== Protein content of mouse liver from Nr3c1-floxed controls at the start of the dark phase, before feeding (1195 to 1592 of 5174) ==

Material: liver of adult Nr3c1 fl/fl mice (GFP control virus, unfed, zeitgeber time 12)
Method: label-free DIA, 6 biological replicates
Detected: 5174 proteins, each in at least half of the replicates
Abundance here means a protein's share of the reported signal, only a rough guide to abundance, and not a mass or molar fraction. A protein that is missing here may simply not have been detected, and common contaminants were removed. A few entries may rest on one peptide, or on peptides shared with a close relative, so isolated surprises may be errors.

Dnaja1: 100 ppm; Tmco1: 100 ppm; Pdcd6ip: 100 ppm; Mtnd1: 100 ppm; Ddx3x: 100 ppm; Napa: 100 ppm; Rdh11: 100 ppm; Apaf1: 100 ppm; Emsy: 100 ppm; Anxa4: 100 ppm; Rpl36a: 100 ppm; Rps27a: 100 ppm; Upb1: 100 ppm; Sec22b: 100 ppm; Atp2a1: 100 ppm; Sec11a: 100 ppm; Letm1: 100 ppm; Apeh: 100 ppm; Ptma: 100 ppm; Etf1: 100 ppm; Flad1: 100 ppm; Sfxn3: 99 ppm; Usp14: 99 ppm; Ddx39a: 99 ppm; Gstt2: 99 ppm.
Ptgr3: 99 ppm; Psmd6: 99 ppm; Niban2: 99 ppm; Rbbp9: 98 ppm; Asgr2: 98 ppm; H2-D1: 98 ppm; Hmgb1: 98 ppm; G3bp1: 97 ppm; Sec23ip: 97 ppm; Dera: 97 ppm; Snrpe: 97 ppm; Gls: 96 ppm; Cdo1: 96 ppm; Septin5: 96 ppm; Hspg2: 96 ppm; Impa1: 96 ppm; Pals2: 96 ppm; Atp6v1b2: 96 ppm; Tjp3: 96 ppm; Yars1: 96 ppm; Psmb3: 96 ppm; Ndufb4: 96 ppm; Clpp: 95 ppm; Myl12b: 95 ppm; Tmed2: 95 ppm.
Lrp1b: 95 ppm; Mia3: 95 ppm; Erap1: 95 ppm; Psme2: 95 ppm; Setx: 95 ppm; Arl8a: 95 ppm; Nomo1: 94 ppm; Btf3l4: 94 ppm; Eif3i: 94 ppm; Dpp3: 94 ppm; Sigmar1: 94 ppm; Acy1: 94 ppm; Col6a1: 94 ppm; Ppm1b: 94 ppm; Mad1l1: 93 ppm; Arpc1b: 93 ppm; Rab10: 93 ppm; Ranbp1: 93 ppm; Psmb1: 93 ppm; Blmh: 93 ppm; Afg3l2: 93 ppm; Bzw1: 92 ppm; Hprt1: 92 ppm; Arpc5: 92 ppm; Kat14: 92 ppm.
Plec: 92 ppm; Ndufab1: 92 ppm; Sec63: 92 ppm; Acacb: 92 ppm; Vta1: 92 ppm; Pdlim1: 92 ppm; Farsa: 92 ppm; Lmnb1: 92 ppm; Cpne3: 92 ppm; Hp: 92 ppm; Dnaja3: 91 ppm; Cmas: 91 ppm; Sec23b: 91 ppm; Snx2: 91 ppm; Eif3l: 90 ppm; Wdr11: 90 ppm; Nsfl1c: 90 ppm; Hspa2: 90 ppm; Copg1: 90 ppm; Syne1: 90 ppm; Arf5: 90 ppm; Dhcr24: 90 ppm; Apoo: 90 ppm; Slc26a1: 90 ppm; Grn: 90 ppm.
Dnajc21: 89 ppm; Ywhab: 89 ppm; Psmd3: 89 ppm; Gspt1: 89 ppm; Ap2s1: 89 ppm; Protein C19orf12 homolog (Q8WUR0): 89 ppm; Cotl1: 89 ppm; Samm50: 88 ppm; Snx5: 88 ppm; Hnrnpa0: 88 ppm; Pcyox1: 87 ppm; Man2b1: 87 ppm; Dazap1: 87 ppm; Ifitm2: 87 ppm; Nrp1: 87 ppm; Scrn2: 87 ppm; Ubr5: 87 ppm; Selenoo: 87 ppm; Prpsap1: 87 ppm; Hars1: 87 ppm; Apob: 87 ppm; Aox1: 87 ppm; Gfer: 86 ppm; Myof: 86 ppm; Stt3b: 86 ppm.
Ahsa1: 86 ppm; Nudt19: 86 ppm; Macf1: 86 ppm; Lgals1: 86 ppm; Enpep: 86 ppm; Coq10b: 86 ppm; Ybx1: 86 ppm; Pycr3: 86 ppm; Srsf1: 85 ppm; G6pc1: 85 ppm; Akr1e2: 85 ppm; Arfgap2: 85 ppm; Rnpep: 85 ppm; Fahd2a: 85 ppm; Lonp2: 85 ppm; Kars1: 85 ppm; Tubb6: 85 ppm; Adh4: 85 ppm; Gsdmd: 84 ppm; Eif1: 84 ppm; Cp: 84 ppm; Sarnp: 84 ppm; Tmem30a: 84 ppm; Vat1: 84 ppm; Ube2l3: 84 ppm.
Setd6: 84 ppm; Adra1b: 84 ppm; Lamb1: 84 ppm; Naxd: 84 ppm; Sptbn1: 84 ppm; Lgmn: 83 ppm; Actr1a: 83 ppm; Dhx9: 83 ppm; Slc16a1: 83 ppm; Tars3: 83 ppm; Mydgf: 82 ppm; Ewsr1: 82 ppm; Amt: 82 ppm; Pxmp2: 82 ppm; Kif3b: 82 ppm; Tardbp: 82 ppm; Coro1c: 81 ppm; Gnai2: 81 ppm; Ndufa6: 81 ppm; Tspo: 81 ppm; UPF0598 protein C8orf82 homolog (Q8VE95): 81 ppm; Ctss: 81 ppm; Ube2m: 81 ppm; Gda: 81 ppm; Abce1: 81 ppm.
Sntb1: 80 ppm; Tfam: 80 ppm; Scarb1: 80 ppm; Rps29: 80 ppm; Elavl1: 80 ppm; Psmb8: 80 ppm; Tmed5: 80 ppm; Acot12: 80 ppm; Mvk: 80 ppm; Hsph1: 80 ppm; Pmpca: 80 ppm; Chd1: 80 ppm; Aimp2: 80 ppm; Cdc42bpa: 80 ppm; Usp10: 80 ppm; Arpc5l: 80 ppm; Mpdu1: 80 ppm; Gphn: 80 ppm; Mars1: 79 ppm; Mios: 79 ppm; Arhgdia: 79 ppm; Micos13: 79 ppm; Adss2: 79 ppm; Pitpnb: 79 ppm; Dnaja2: 79 ppm.
Anpep: 79 ppm; Clint1: 79 ppm; Sephs1: 79 ppm; Anp32b: 78 ppm; Eif2a: 78 ppm; Sfpq: 78 ppm; Opa1: 78 ppm; Wrnip1: 78 ppm; Coq3: 78 ppm; Lyplal1: 78 ppm; Eif3b: 78 ppm; Vapb: 78 ppm; Jup: 78 ppm; Prps1: 78 ppm; Rsu1: 78 ppm; Slc25a21: 78 ppm; Dhtkd1: 77 ppm; Chd4: 77 ppm; Derl1: 77 ppm; Atg4d: 77 ppm; Tpm4: 77 ppm; Timm17b: 77 ppm; Lhpp: 77 ppm; Usp4: 77 ppm; Lss: 76 ppm.
Ndufb3: 76 ppm; Sub1: 76 ppm; Aprt: 76 ppm; Rer1: 76 ppm; Gfm1: 76 ppm; Rufy3: 75 ppm; Lpcat3: 75 ppm; Scd1: 75 ppm; Pdcd6: 75 ppm; Tmem33: 75 ppm; Apex1: 75 ppm; Ppt1: 75 ppm; Ppp1cb: 75 ppm; Clpx: 75 ppm; Twf1: 74 ppm; Dynll1: 74 ppm; Ceacam1: 74 ppm; Capza1: 74 ppm; Lamp1: 74 ppm; Mtdh: 74 ppm; Vps29: 74 ppm; Bche: 74 ppm; Fdxr: 74 ppm; Gusb: 74 ppm; Eif6: 74 ppm.
Adi1: 74 ppm; Daam2: 74 ppm; Pepd: 73 ppm; Thoc7: 73 ppm; Ctsa: 73 ppm; Hnmt: 73 ppm; Upp2: 73 ppm; Surf4: 73 ppm; Cyp3a25: 73 ppm; Tbcel: 73 ppm; Serpina3m: 73 ppm; Serpina3n: 73 ppm; Ndufa3: 72 ppm; Dync1h1: 72 ppm; Isg15: 72 ppm; Ces1e: 72 ppm; Septin9: 72 ppm; Zbtb4: 72 ppm; Mcm4: 72 ppm; Mug2: 72 ppm; Fads1: 71 ppm; Fyco1: 71 ppm; Thrap3: 71 ppm; Timm50: 71 ppm; Ccar2: 71 ppm.
Mtnd5: 71 ppm; Smpd4: 71 ppm; Myo1c: 71 ppm; Napsa: 71 ppm; Gart: 70 ppm; Srp54: 70 ppm; Cnn3: 70 ppm; Dcn: 70 ppm; Psmd8: 70 ppm; Fggy: 70 ppm; Arpc3: 70 ppm; Flna: 70 ppm; Carhsp1: 70 ppm; Lmtk2: 70 ppm; Cdv3: 70 ppm; Coro1b: 70 ppm; Upf1: 69 ppm; Hspb8: 69 ppm; Slc67a1: 69 ppm; Ptcd3: 69 ppm; Blvra: 69 ppm; Atg7: 69 ppm; Mbnl1: 69 ppm; Cobll1: 69 ppm; Clic5: 69 ppm.
Mat2b: 69 ppm; Spcs1: 69 ppm; Galk1: 69 ppm; Ctsc: 69 ppm; Gck: 68 ppm; Rad50: 68 ppm; Galt: 68 ppm; Psmd5: 68 ppm; Hykk: 68 ppm; Ppfia2: 68 ppm; Derl2: 68 ppm; Cops8: 68 ppm; Armc1: 68 ppm; Cpq: 68 ppm; Mbl1: 68 ppm; Preb: 68 ppm; Ece1: 68 ppm; Slc22a1: 67 ppm; Sult1b1: 67 ppm; Sdhd: 67 ppm; Cops4: 67 ppm; Ddx6: 67 ppm; Tm9sf3: 67 ppm; Kif1a: 67 ppm; Gramd1c: 67 ppm.
Opa3: 67 ppm; Pdcd4: 67 ppm; Col4a2: 67 ppm; Setdb1: 67 ppm; Btf3: 67 ppm; Eif4e: 67 ppm; Snrpd1: 67 ppm; Dnajb11: 67 ppm; Hk1: 66 ppm; Poldip2: 66 ppm; Tmem214: 66 ppm; Prkar2a: 66 ppm; Tomm22: 66 ppm; Abhd11: 66 ppm; Aldh16a1: 66 ppm; Kpnb1: 66 ppm; Hnrnpdl: 66 ppm; Cryzl2: 66 ppm; Man1a1: 66 ppm; Nutf2: 65 ppm; Ppif: 65 ppm; Cars1: 65 ppm; A1cf: 65 ppm; Myh4: 65 ppm; Irak3: 65 ppm.
Dnm2: 65 ppm; Nudcd2: 65 ppm; Eva1a: 65 ppm; Bcl2l13: 64 ppm; Creld2: 64 ppm; Eif1ax: 64 ppm; Iars2: 64 ppm; Spryd4: 64 ppm; Ghitm: 64 ppm; Ppcs: 64 ppm; Ppp1r8: 64 ppm; Hdhd2: 64 ppm; Atp5mc2: 64 ppm; Hras: 64 ppm; Dnah2: 64 ppm; Ahsg: 63 ppm; Atp6v1a: 63 ppm; Mrps28: 63 ppm; Atl3: 63 ppm; Eif4a2: 63 ppm; Kng1: 63 ppm; Tmem67: 63 ppm; Thrsp: 63 ppm; Hsd17b7: 63 ppm; Picalm: 63 ppm.
Abcg2: 62 ppm; Ppp1r7: 62 ppm; Soat2: 62 ppm; Acp6: 62 ppm; Myg1: 62 ppm; Dnajc11: 62 ppm; Acsf3: 62 ppm; Pigr: 62 ppm; Msmo1: 62 ppm; Prkdc: 62 ppm; Dars2: 62 ppm; Gch1: 62 ppm; Dnajc3: 62 ppm; Tor1aip2: 61 ppm; Cdk5rap3: 61 ppm; Nob1: 61 ppm; Gnb1: 61 ppm; Nap1l1: 61 ppm; Spcs3: 61 ppm; Prrc1: 61 ppm; Gcn1: 61 ppm; Idh3g: 61 ppm; Gaa: 61 ppm.